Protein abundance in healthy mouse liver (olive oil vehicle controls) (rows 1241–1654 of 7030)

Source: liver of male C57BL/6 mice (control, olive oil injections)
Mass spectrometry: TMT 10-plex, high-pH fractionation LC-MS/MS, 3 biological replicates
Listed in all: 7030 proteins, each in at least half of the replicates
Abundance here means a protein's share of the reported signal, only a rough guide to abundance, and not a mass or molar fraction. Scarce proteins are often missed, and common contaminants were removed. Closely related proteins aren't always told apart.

Apolipoprotein E (Apoe): 0.022%; Myosin light polypeptide 6 (Myl6): 0.022%; Poly [ADP-ribose] polymerase 1 (Parp1): 0.022%; Large ribosomal subunit protein eL38 (Rpl38): 0.022%; Very-long-chain (3R)-3-hydroxyacyl-CoA dehydratase 3 (Hacd3): 0.022%; Isocitrate dehydrogenase [NAD] subunit gamma 1, mitochondrial (Idh3g): 0.022%; C-type lectin domain family 4 member F (Clec4f): 0.021%; Arylamine N-acetyltransferase 2 (Nat2): 0.021%; Methylglutaconyl-CoA hydratase, mitochondrial (Auh): 0.021%; Heterogeneous nuclear ribonucleoprotein F (Hnrnpf): 0.021%; Plasma membrane calcium-transporting ATPase 1 (Atp2b1): 0.021%; N-acylneuraminate cytidylyltransferase (Cmas): 0.021%; Dynactin subunit 2 (Dctn2): 0.021%; Histone H1.4 (H1-4): 0.021%; Mitochondrial pyruvate carrier 1 (Mpc1): 0.021%; Estradiol 17-beta-dehydrogenase 11 (Hsd17b11): 0.021%; Glutathione S-transferase Mu 5 (Gstm5): 0.021%; Inter-alpha-trypsin inhibitor heavy chain H1 (Itih1): 0.021%.
Beta-centractin (Actr1b): 0.021%; Vacuolar protein sorting-associated protein 26A (Vps26a): 0.021%; H/ACA ribonucleoprotein complex subunit DKC1 (Dkc1): 0.021%; N-fatty-acyl-amino acid synthase/hydrolase PM20D1 (Pm20d1): 0.021%; Protein NDRG2 (Ndrg2): 0.021%; 26S proteasome non-ATPase regulatory subunit 8 (Psmd8): 0.021%; Secernin-2 (Scrn2): 0.021%; Protein PRRC1 (Prrc1): 0.021%; Cytochrome P450 2D9 (Cyp2d9): 0.021%; Cofilin-2 (Cfl2): 0.021%; Annexin A11 (Anxa11): 0.021%; H/ACA ribonucleoprotein complex subunit 1 (Gar1): 0.021%; Eukaryotic translation initiation factor 1A, X-chromosomal (Eif1ax): 0.021%; Protein mono-ADP-ribosyltransferase PARP14 (Parp14): 0.021%; Cell division control protein 42 homolog (Cdc42): 0.021%; Spermidine synthase (Srm): 0.021%; Glutathione S-transferase Mu 6 (Gstm6): 0.021%; Galactokinase (Galk1): 0.021%.
Mitofusin-2 (Mfn2): 0.021%; Ribosome maturation protein SBDS (Sbds): 0.021%; NADPH:adrenodoxin oxidoreductase, mitochondrial (Fdxr): 0.021%; Small ribosomal subunit protein mS39 (Ptcd3): 0.021%; 2-oxo-4-hydroxy-4-carboxy-5-ureidoimidazoline decarboxylase (Urad): 0.021%; Coronin-1B (Coro1b): 0.021%; Zinc finger CCCH domain-containing protein 15 (Zc3h15): 0.021%; Cathepsin B (Ctsb): 0.021%; Septin-9 (Septin9): 0.021%; Phosphorylase b kinase regulatory subunit alpha, liver isoform (Phka2): 0.021%; Nuclear pore complex protein Nup98-Nup96 (Nup98): 0.021%; Synaptosomal-associated protein 47 (Snap47): 0.021%; Sorbin and SH3 domain-containing protein 1 (Sorbs1): 0.021%; Protein Hook homolog 3 (Hook3): 0.021%; Peroxiredoxin-4 (Prdx4): 0.021%; Disks large homolog 1 (Dlg1): 0.021%; N-acetylglutamate synthase, mitochondrial (Nags): 0.021%; Ras-related protein Rab-8A (Rab8a): 0.021%.
Protein PRRC2A (Prrc2a): 0.021%; E3 ubiquitin/ISG15 ligase TRIM25 (Trim25): 0.021%; Golgin subfamily A member 2 (Golga2): 0.021%; Phosphopentomutase (Pgm2): 0.021%; AP-1 complex subunit gamma-1 (Ap1g1): 0.021%; ADP-ribosylation factor 1 (Arf1/Arf3): 0.021%; Coiled-coil domain-containing protein 93 (Ccdc93): 0.021%; GTPase-activating protein and VPS9 domain-containing protein 1 (Gapvd1): 0.021%; N-acetylneuraminate-9-phosphate synthase (Nans): 0.021%; NEDD8-conjugating enzyme Ubc12 (Ube2m): 0.021%; ADP-ribosylation factor GTPase-activating protein 2 (Arfgap2): 0.021%; Immunoglobulin kappa constant (Igkc): 0.021%; Thioredoxin, mitochondrial (Txn2): 0.021%; Collagen alpha-1(XVIII) chain (Col18a1): 0.021%; Acyl carrier protein, mitochondrial (Ndufab1): 0.021%; Lactotransferrin (Ltf): 0.021%; Small ribosomal subunit protein uS10 (Rps20): 0.021%; VPS35 endosomal protein-sorting factor-like (Vps35l): 0.021%.
1-acyl-sn-glycerol-3-phosphate acyltransferase beta (Agpat2): 0.02%; NADH dehydrogenase [ubiquinone] 1 beta subcomplex subunit 7 (Ndufb7): 0.02%; Deoxyribose-phosphate aldolase (Dera): 0.02%; Zinc finger FYVE domain-containing protein 1 (Zfyve1): 0.02%; Zinc finger RNA-binding protein (Zfr): 0.02%; Immunoglobulin-binding protein 1 (Igbp1): 0.02%; Pre-mRNA-processing factor 40 homolog A (Prpf40a): 0.02%; Myosin regulatory light chain 12B (Myl12b): 0.02%; Cullin-4B (Cul4b): 0.02%; Supervillin (Svil): 0.02%; Large ribosomal subunit protein uL24 (Rpl26): 0.02%; Serpin B6 (Serpinb6): 0.02%; Ras-related protein Rab-10 (Rab10): 0.02%; Mitochondrial-processing peptidase subunit beta (Pmpcb): 0.02%; FAS-associated factor 2 (Faf2): 0.02%; Probable E3 ubiquitin-protein ligase HERC4 (Herc4): 0.02%; Methionine aminopeptidase 1 (Metap1): 0.02%; Peptidyl-prolyl cis-trans isomerase FKBP2 (Fkbp2): 0.02%.
Lanosterol synthase (Lss): 0.02%; Glutathione S-transferase A1 (Gsta1): 0.02%; SEC23-interacting protein (Sec23ip): 0.02%; Mannosyl-oligosaccharide 1,2-alpha-mannosidase IA (Man1a1): 0.02%; S-phase kinase-associated protein 1 (Skp1): 0.02%; ATP synthase F(1) complex subunit epsilon, mitochondrial (Atp5f1e): 0.02%; Guanidino acid hydrolase, mitochondrial (Agmat): 0.02%; Complex I intermediate-associated protein 30, mitochondrial (Ndufaf1): 0.02%; CAAX prenyl protease 1 homolog (Zmpste24): 0.02%; Mitochondrial Rho GTPase 1 (Rhot1): 0.02%; Heterogeneous nuclear ribonucleoprotein U-like protein 1 (Hnrnpul1): 0.02%; E3 ubiquitin-protein ligase UBR2 (Ubr2): 0.02%; Peroxisomal trans-2-enoyl-CoA reductase (Pecr): 0.02%; Alpha-soluble NSF attachment protein (Napa): 0.02%; Coronin-7 (Coro7): 0.02%; Tyrosine-protein kinase CSK (Csk): 0.02%; Pre-mRNA-processing factor 6 (Prpf6): 0.02%; E3 ubiquitin-protein ligase DTX3L (Dtx3l): 0.02%.
Serine protease inhibitor A3N (Serpina3n): 0.02%; Annexin A7 (Anxa7): 0.02%; Tyrosine-protein phosphatase non-receptor type 11 (Ptpn11): 0.02%; Elongator complex protein 1 (Elp1): 0.02%; Protein transport protein Sec23B (Sec23b): 0.02%; Centromere/kinetochore protein zw10 homolog (Zw10): 0.02%; Nardilysin (Nrdc): 0.02%; Leucine-rich repeat-containing protein 59 (Lrrc59): 0.02%; Uridine 5'-monophosphate synthase (Umps): 0.02%; Exocyst complex component 2 (Exoc2): 0.02%; Cysteine and glycine-rich protein 1 (Csrp1): 0.02%; DCN1-like protein 1 (Dcun1d1): 0.02%; Transmembrane protein 214 (Tmem214): 0.02%; Translation initiation factor eIF2B subunit alpha (Eif2b1): 0.02%; Calcium-independent phospholipase A2-gamma (Pnpla8): 0.02%; Actin-related protein 2/3 complex subunit 1A (Arpc1a): 0.02%; Tryptophan--tRNA ligase, cytoplasmic (Wars1): 0.02%; Large ribosomal subunit protein uL6 (Rpl9): 0.02%.
NADH dehydrogenase [ubiquinone] 1 alpha subcomplex subunit 6 (Ndufa6): 0.02%; Hepatocyte growth factor-regulated tyrosine kinase substrate (Hgs): 0.02%; Molybdenum cofactor sulfurase (Mocos): 0.02%; Serine/threonine-protein phosphatase 6 regulatory subunit 3 (Ppp6r3): 0.02%; Tropomyosin alpha-4 chain (Tpm4): 0.02%; Acid ceramidase (Asah1): 0.02%; Coatomer subunit zeta-1 (Copz1): 0.02%; Vesicular integral-membrane protein VIP36 (Lman2): 0.02%; Tyrosine-protein kinase BAZ1B (Baz1b): 0.02%; Lysophospholipid acyltransferase 5 (Lpcat3): 0.02%; Protein PALS2 (Pals2): 0.02%; Vesicle-associated membrane protein-associated protein B (Vapb): 0.02%; Ras-related protein Rab-5C (Rab5c): 0.019%; Aminomethyltransferase, mitochondrial (Amt): 0.019%; Ras-related protein Rap-1b (Rap1b): 0.019%; Shootin-1 (Shtn1): 0.019%; Pirin (Pir): 0.019%; Flotillin-1 (Flot1): 0.019%.
U1 small nuclear ribonucleoprotein 70 kDa (Snrnp70): 0.019%; Major urinary protein 3 (Mup3): 0.019%; 1-acyl-sn-glycerol-3-phosphate acyltransferase gamma (Agpat3): 0.019%; Phosphoribosylformylglycinamidine synthase (Pfas): 0.019%; Guanine nucleotide-binding protein G(i) subunit alpha-2 (Gnai2/Gnai1): 0.019%; 3-oxoacyl-[acyl-carrier-protein] reductase (Cbr4): 0.019%; Probable arginine--tRNA ligase, mitochondrial (Rars2): 0.019%; Vacuolar protein sorting-associated protein 4B (Vps4b): 0.019%; Acyl-coenzyme A thioesterase 13 (Acot13): 0.019%; Tubulin-specific chaperone A (Tbca): 0.019%; Huntingtin (Htt): 0.019%; NADH dehydrogenase [ubiquinone] 1 beta subcomplex subunit 5, mitochondrial (Ndufb5): 0.019%; Echinoderm microtubule-associated protein-like 2 (Eml2): 0.019%; Paxillin (Pxn): 0.019%; RNA-binding protein 47 (Rbm47): 0.019%; Mitochondrial inner membrane m-AAA protease component paraplegin (Spg7): 0.019%; Cholinesterase (Bche): 0.019%; Isochorismatase domain-containing protein 2A (Isoc2a): 0.019%.
GRB10-interacting GYF protein 2 (Gigyf2): 0.019%; H-2 class I histocompatibility antigen, K-B alpha chain (H2-K1): 0.019%; 5'-AMP-activated protein kinase subunit gamma-1 (Prkag1): 0.019%; Trans-1,2-dihydrobenzene-1,2-diol dehydrogenase (Dhdh): 0.019%; Acyl-coenzyme A thioesterase 1 (Acot1): 0.019%; Pyrroline-5-carboxylate reductase 3 (Pycr3): 0.019%; ERO1-like protein beta (Ero1b): 0.019%; Septin-7 (Septin7): 0.019%; Heterochromatin protein 1-binding protein 3 (Hp1bp3): 0.019%; ABC-type organic anion transporter ABCA8B (Abca8b): 0.019%; Ufm1-specific protease 2 (Ufsp2): 0.019%; N-acetylglucosamine-6-sulfatase (Gns): 0.019%; GRIP1-associated protein 1 (Gripap1): 0.019%; Actin-related protein 2/3 complex subunit 3 (Arpc3): 0.019%; UDP-glucuronosyltransferase 3A1 (Ugt3a1): 0.019%; Mitochondrial amidoxime-reducing component 1 (Mtarc1): 0.019%; C-Jun-amino-terminal kinase-interacting protein 4 (Spag9): 0.019%; Haloacid dehalogenase-like hydrolase domain-containing 5 (Hdhd5): 0.019%.
Membrane-associated progesterone receptor component 2 (Pgrmc2): 0.019%; U2 snRNP-associated SURP motif-containing protein (U2surp): 0.019%; Ataxin-2-like protein (Atxn2l): 0.019%; Nucleolar and coiled-body phosphoprotein 1 (Nolc1): 0.019%; Nuclear pore membrane glycoprotein 210 (Nup210): 0.019%; H-2 class I histocompatibility antigen, D-B alpha chain (H2-D1): 0.019%; Dedicator of cytokinesis protein 1 (Dock1): 0.019%; Collagen alpha-1(I) chain (Col1a1): 0.019%; Kininogen-1 (Kng1): 0.019%; NADH dehydrogenase [ubiquinone] 1 alpha subcomplex assembly factor 2 (Ndufaf2): 0.019%; Atlastin-2 (Atl2): 0.019%; Prostaglandin reductase-3 (Ptgr3): 0.019%; 17-beta-hydroxysteroid dehydrogenase type 6 (Hsd17b6): 0.019%; Complement component C8 beta chain (C8b): 0.019%; Mitochondrial antiviral-signaling protein (Mavs): 0.019%; Ubiquitin carboxyl-terminal hydrolase 19 (Usp19): 0.019%; SUMO-activating enzyme subunit 2 (Uba2): 0.019%; Nuclear pore complex protein Nup155 (Nup155): 0.019%.
2-Hydroxyacid oxidase 1 (Hao1): 0.019%; Methylthioribose-1-phosphate isomerase (Mri1): 0.019%; Low-density lipoprotein receptor (Ldlr): 0.019%; Kinesin-like protein KIF21A (Kif21a): 0.019%; ADP-ribosylation factor 6 (Arf6): 0.019%; Lysosomal alpha-glucosidase (Gaa): 0.019%; Dehydrogenase/reductase SDR family member 7B (Dhrs7b): 0.019%; Sorting nexin-6 (Snx6): 0.019%; Protein MON2 homolog (Mon2): 0.019%; Septin-2 (Septin2): 0.019%; Synaptic vesicle membrane protein VAT-1 homolog (Vat1): 0.019%; ATP-binding cassette sub-family F member 2 (Abcf2): 0.019%; Transcription elongation regulator 1 (Tcerg1): 0.019%; NADH dehydrogenase [ubiquinone] 1 beta subcomplex subunit 9 (Ndufb9): 0.019%; Metaxin-2 (Mtx2): 0.019%; Myosin phosphatase Rho-interacting protein (Mprip): 0.019%; U4/U6.U5 tri-snRNP-associated protein 1 (Sart1): 0.019%; NADH dehydrogenase [ubiquinone] 1 alpha subcomplex subunit 12 (Ndufa12): 0.019%.
GTP-binding nuclear protein Ran (Ran/Rasl2-9): 0.019%; Ataxin-2 (Atxn2): 0.019%; Integrin alpha-V (Itgav): 0.018%; Tropomyosin alpha-3 chain (Tpm3): 0.018%; NADH dehydrogenase [ubiquinone] 1 subunit C2 (Ndufc2): 0.018%; Ras-related protein Rab-6A (Rab6a/Rab6b): 0.018%; Ubiquitin thioesterase OTUB1 (Otub1): 0.018%; Ras GTPase-activating protein-binding protein 2 (G3bp2): 0.018%; 182 kDa tankyrase-1-binding protein (Tnks1bp1): 0.018%; Inosine-5'-monophosphate dehydrogenase 2 (Impdh2): 0.018%; Thioredoxin reductase 2, mitochondrial (Txnrd2): 0.018%; E3 ubiquitin-protein ligase TRIP12 (Trip12): 0.018%; Tyrosine-protein phosphatase non-receptor type 23 (Ptpn23): 0.018%; Ran-specific GTPase-activating protein (Ranbp1): 0.018%; Beta-mannosidase (Manba): 0.018%; Tensin-2 (Tns2): 0.018%; Mitochondrial import inner membrane translocase subunit Tim9 (Timm9): 0.018%; Spliceosome RNA helicase Ddx39b (Ddx39b): 0.018%.
3-keto-steroid reductase/17-beta-hydroxysteroid dehydrogenase 7 (Hsd17b7): 0.018%; Pro-cathepsin H (Ctsh): 0.018%; Cysteine and histidine-rich domain-containing protein 1 (Chordc1): 0.018%; Plasma kallikrein (Klkb1): 0.018%; Carboxylesterase 3A (Ces3a): 0.018%; NFX1-type zinc finger-containing protein 1 (Znfx1): 0.018%; S-methyl-5'-thioadenosine phosphorylase (Mtap): 0.018%; Intermembrane lipid transfer protein VPS13A (Vps13a): 0.018%; Peroxisomal ATPase PEX6 (Pex6): 0.018%; Selenocysteine lyase (Scly): 0.018%; Thrombospondin-1 (Thbs1): 0.018%; Ribosomal L1 domain-containing protein 1 (Rsl1d1): 0.018%; Molybdenum cofactor biosynthesis protein 1 (Mocs1): 0.018%; DNA-directed RNA polymerase II subunit RPB2 (Polr2b): 0.018%; Inositol 1,4,5-trisphosphate-gated calcium channel ITPR1 (Itpr1): 0.018%; Cytosolic 5'-nucleotidase 3A (Nt5c3a): 0.018%; Histidine-rich glycoprotein (Hrg): 0.018%; Eukaryotic translation initiation factor 4H (Eif4h): 0.018%.
Hydroxymethylglutaryl-CoA synthase, cytoplasmic (Hmgcs1): 0.018%; Small ribosomal subunit protein eS7 (Rps7): 0.018%; Enhancer of rudimentary homolog (Erh): 0.018%; Non-selective voltage-gated ion channel VDAC3 (Vdac3): 0.018%; Phosphatidylcholine transfer protein (Pctp): 0.018%; Terminal uridylyltransferase 7 (Tut7): 0.018%; Acetyl-coenzyme A transporter 1 (Slc33a1): 0.018%; Twinfilin-1 (Twf1): 0.018%; NADH dehydrogenase [ubiquinone] 1 alpha subcomplex subunit 7 (Ndufa7): 0.018%; Tudor domain-containing protein 7 (Tdrd7): 0.018%; Chromobox protein homolog 3 (Cbx3): 0.018%; Splicing factor 3A subunit 3 (Sf3a3): 0.018%; cAMP-dependent protein kinase type I-alpha regulatory subunit (Prkar1a): 0.018%; Rho guanine nucleotide exchange factor 1 (Arhgef1): 0.018%; Coiled-coil domain-containing protein 9 (Ccdc9): 0.018%; RNA-binding protein FUS (Fus): 0.018%; Ubiquitin carboxyl-terminal hydrolase isozyme L3 (Uchl3): 0.018%; 5'-3' exoribonuclease 2 (Xrn2): 0.018%.
Serine--tRNA ligase, cytoplasmic (Sars1): 0.018%; Asialoglycoprotein receptor 1 (Asgr1): 0.018%; Peroxisomal targeting signal 1 receptor (Pex5): 0.018%; Protein OS-9 (Os9): 0.018%; Acyl-coenzyme A diphosphatase NUDT19 (Nudt19): 0.018%; Thioredoxin-like protein 1 (Txnl1): 0.018%; NAD(P)H oxidoreductase RTN4IP1, mitochondrial (Rtn4ip1): 0.017%; BAR/IMD domain-containing adapter protein 2 (Baiap2): 0.017%; Hexokinase-4 (Gck): 0.017%; ATP-dependent RNA helicase DHX30 (Dhx30): 0.017%; DENN domain-containing protein 4C (Dennd4c): 0.017%; Flotillin-2 (Flot2): 0.017%; Mitochondrial 2-oxodicarboxylate carrier (Slc25a21): 0.017%; Epidermal growth factor receptor substrate 15-like 1 (Eps15l1): 0.017%; Proteasome subunit beta type-7 (Psmb7): 0.017%; SPRY domain-containing protein 4 (Spryd4): 0.017%; Insulin receptor (Insr): 0.017%; Endoribonuclease LACTB2 (Lactb2): 0.017%.
Phosphoacetylglucosamine mutase (Pgm3): 0.017%; Putative lipid scramblase CLPTM1 (Clptm1): 0.017%; SUMO-activating enzyme subunit 1 (Sae1): 0.017%; DIS3-like exonuclease 2 (Dis3l2): 0.017%; Biliverdin reductase A (Blvra): 0.017%; Glycerol-3-phosphate dehydrogenase 1-like protein (Gpd1l): 0.017%; High mobility group protein B2 (Hmgb2): 0.017%; Methylmalonic aciduria type A homolog, mitochondrial (Mmaa): 0.017%; Lipid droplet-associated hydrolase (Ldah): 0.017%; Glucose-6-phosphate 1-dehydrogenase X (G6pdx): 0.017%; WASH complex subunit 5 (Washc5): 0.017%; Syntaxin-binding protein 3 (Stxbp3): 0.017%; Echinoderm microtubule-associated protein-like 4 (Eml4): 0.017%; Serine/arginine repetitive matrix protein 2 (Srrm2): 0.017%; UDP-glucuronosyltransferase 1A9 (Ugt1a9): 0.017%; Pinin (Pnn): 0.017%; BAR/IMD domain-containing adapter protein 2-like 1 (Baiap2l1): 0.017%; Kinesin-like protein KIF1B (Kif1b): 0.017%.
FYVE and coiled-coil domain-containing protein 1 (Fyco1): 0.017%; Proteasome subunit beta type-6 (Psmb6): 0.017%; Delta(14)-sterol reductase LBR (Lbr): 0.017%; Dysferlin (Dysf): 0.017%; Transportin-1 (Tnpo1): 0.017%; Exocyst complex component 8 (Exoc8): 0.017%; Sorting nexin-2 (Snx2): 0.017%; Serine/threonine-protein phosphatase 5 (Ppp5c): 0.017%; 1-phosphatidylinositol 4,5-bisphosphate phosphodiesterase gamma-1 (Plcg1): 0.017%; N-acetyltransferase family 8 member 2 (Nat8f2): 0.017%; Cadherin-1 (Cdh1): 0.017%; Serine/threonine-protein phosphatase CPPED1 (Cpped1): 0.017%; Enoyl-CoA hydratase domain-containing protein 2, mitochondrial (Echdc2): 0.017%; Ran GTPase-activating protein 1 (Rangap1): 0.017%; All-trans-retinol dehydrogenase [NAD(+)] ADH4 (Adh4): 0.017%; Ras-related protein Rab-18 (Rab18): 0.017%; DDB1- and CUL4-associated factor 11 (Dcaf11): 0.017%; WASH complex subunit 2 (Washc2): 0.017%.
Protein sel-1 homolog 1 (Sel1l): 0.017%; DCC-interacting protein 13-alpha (Appl1): 0.017%; Core histone macro-H2A.1 (Macroh2a1): 0.017%; Uncharacterized aarF domain-containing protein kinase 5 (Adck5): 0.017%; Epithelial splicing regulatory protein 2 (Esrp2): 0.017%; Ubiquitin carboxyl-terminal hydrolase 4 (Usp4): 0.017%; ATP-dependent translocase ABCB1 (Abcb1a): 0.017%; Density-regulated protein (Denr): 0.017%; Signal recognition particle receptor subunit beta (Srprb): 0.017%; Aldo-keto reductase family 1 member B1 (Akr1b1): 0.017%; Adenylosuccinate synthetase isozyme 2 (Adss2): 0.017%; Inhibitor of carbonic anhydrase (Inhca): 0.017%; N-alpha-acetyltransferase 25, NatB auxiliary subunit (Naa25): 0.017%; Outer mitochondrial transmembrane helix translocase (Atad1): 0.017%; Superkiller complex protein 8 (Skic8): 0.017%; Serine/threonine-protein phosphatase 6 catalytic subunit (Ppp6c): 0.017%; UV excision repair protein RAD23 homolog B (Rad23b): 0.017%; Mitochondrial import inner membrane translocase subunit Tim23 (Timm23): 0.017%.
NLR family member X1 (Nlrx1): 0.017%; Calmin (Clmn): 0.017%; Nucleosome assembly protein 1-like 4 (Nap1l4): 0.017%; Rab3 GTPase-activating protein non-catalytic subunit (Rab3gap2): 0.017%; Beta-2-microglobulin (B2m): 0.017%; A-kinase anchor protein 9 (Akap9): 0.017%; NADH dehydrogenase [ubiquinone] iron-sulfur protein 6, mitochondrial (Ndufs6): 0.017%; NAD-dependent protein deacetylase sirtuin-2 (Sirt2): 0.017%; Type II inositol 1,4,5-trisphosphate 5-phosphatase (Inpp5b): 0.017%; Protein DOP1B (Dop1b): 0.017%; Iron-sulfur cluster assembly enzyme ISCU (Iscu): 0.017%; Small ribosomal subunit protein uS9m (Mrps9): 0.017%; Ubiquitin-associated protein 2-like (Ubap2l): 0.017%; Peptidyl-prolyl cis-trans isomerase FKBP8 (Fkbp8): 0.017%; Proteasomal ubiquitin receptor ADRM1 (Adrm1): 0.017%; Small ribosomal subunit protein mS23 (Mrps23): 0.017%; EH domain-containing protein 4 (Ehd4): 0.017%; Septin-11 (Septin11): 0.017%.
Endoplasmic reticulum resident protein 29 (Erp29): 0.017%; Ras suppressor protein 1 (Rsu1): 0.017%; Enoyl-CoA hydratase domain-containing protein 3, mitochondrial (Echdc3): 0.017%; ATP synthase F(0) complex subunit e, mitochondrial (Atp5me): 0.017%; Phosphoinositide 3-kinase adapter protein 1 (Pik3ap1): 0.017%; Gasdermin-D (Gsdmd): 0.017%; Translation initiation factor eIF2B subunit beta (Eif2b2): 0.017%; Cytochrome b-c1 complex subunit 8 (Uqcrq): 0.016%; Mitochondrial pyruvate carrier 2 (Mpc2): 0.016%; Apoptosis inhibitor 5 (Api5): 0.016%; 3-oxoacyl-[acyl-carrier-protein] synthase, mitochondrial (Oxsm): 0.016%; Glycogen phosphorylase, muscle form (Pygm): 0.016%; V-type proton ATPase subunit E 1 (Atp6v1e1): 0.016%; Phosphatidylinositol 4-kinase type 2-alpha (Pi4k2a): 0.016%; Cytochrome b5 type B (Cyb5b): 0.016%; Methionine aminopeptidase 2 (Metap2): 0.016%; Inter alpha-trypsin inhibitor, heavy chain 4 (Itih4): 0.016%; High mobility group protein B1 (Hmgb1): 0.016%.
Isopentenyl-diphosphate Delta-isomerase 1 (Idi1): 0.016%; 1,5-anhydro-D-fructose reductase (Akr1e2): 0.016%; La-related protein 4B (Larp4b): 0.016%; Glutathione S-transferase Mu 7 (Gstm7): 0.016%; Protein transport protein Sec16B (Sec16b): 0.016%; Trafficking protein particle complex subunit 11 (Trappc11): 0.016%; Iron-sulfur clusters transporter ABCB7, mitochondrial (Abcb7): 0.016%; Guanine nucleotide-binding protein subunit alpha-13 (Gna13): 0.016%; DDB1- and CUL4-associated factor 8 (Dcaf8): 0.016%; Rab GTPase-binding effector protein 1 (Rabep1): 0.016%; Histone deacetylase 1 (Hdac1): 0.016%; Protein LYRIC (Mtdh): 0.016%; E3 ubiquitin-protein ligase ZNF598 (Znf598): 0.016%; Large ribosomal subunit protein eL27 (Rpl27): 0.016%; Lipoma-preferred partner homolog (Lpp): 0.016%; Alpha-2-macroglobulin receptor-associated protein (Lrpap1): 0.016%; Prefoldin subunit 3 (Vbp1): 0.016%; Mitochondrial intermediate peptidase (Mipep): 0.016%.
Protein Red (Ik): 0.016%; Transmembrane protein 205 (Tmem205): 0.016%; LIM and senescent cell antigen-like-containing domain protein 1 (Lims1): 0.016%; Tyrosine-protein phosphatase non-receptor type 1 (Ptpn1): 0.016%; ATP-dependent zinc metalloprotease YME1L1 (Yme1l1): 0.016%; Methylthioribulose-1-phosphate dehydratase (Apip): 0.016%; TBC1 domain family member 15 (Tbc1d15): 0.016%; Host cell factor 1 (Hcfc1): 0.016%; NAD-dependent protein deacylase sirtuin-5, mitochondrial (Sirt5): 0.016%; Heterogeneous nuclear ribonucleoprotein A0 (Hnrnpa0): 0.016%; Arylsulfatase B (Arsb): 0.016%; UDP-N-acetylglucosamine--peptide N-acetylglucosaminyltransferase 110 kDa subunit (Ogt): 0.016%; Cytochrome P450 2C37 (Cyp2c37): 0.016%; Immunity-related GTPase family M protein 1 (Irgm1): 0.016%; Myoferlin (Myof): 0.016%; Succinyl-CoA:glutarate CoA-transferase (Sugct): 0.016%; ATP-dependent RNA helicase DDX39A (Ddx39a): 0.016%; Histone-binding protein RBBP4 (Rbbp4): 0.016%.